## Equus caballus C8A Complement C8 alpha chain

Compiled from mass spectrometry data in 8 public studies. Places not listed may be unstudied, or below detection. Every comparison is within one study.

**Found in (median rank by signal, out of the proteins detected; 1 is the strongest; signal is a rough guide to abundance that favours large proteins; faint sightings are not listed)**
* synovial fluid: no. 74 of 420 (2 studies, 42 to 110)
* blood plasma: no. 73 of 130 (1 study)
* articular cartilage: no. 1300 of 3000 (1 study)
* deep digital flexor tendon: no. 1700 of 3900 (1 study)
* right atrium: no. 1800 of 3900 (2 studies, 1400 to 2100)
* superficial digital flexor tendon: no. 2200 of 4600 (1 study)
* left atrium: no. 2000 of 3800 (2 studies, 1500 to 2400)
* common digital extensor tendon: no. 2200 of 3800 (1 study)
* right ventricle: no. 2400 of 4600 (1 study)
* left ventricle: no. 2200 of 3600 (2 studies, 1600 to 2700)

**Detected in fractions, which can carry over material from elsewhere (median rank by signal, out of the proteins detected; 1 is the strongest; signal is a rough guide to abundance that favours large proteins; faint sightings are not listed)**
* blood plasma, depleted of abundant proteins: no. 78 of 930 (1 study)
* synovial fluid, depleted of abundant proteins: no. 75 of 280 (1 study)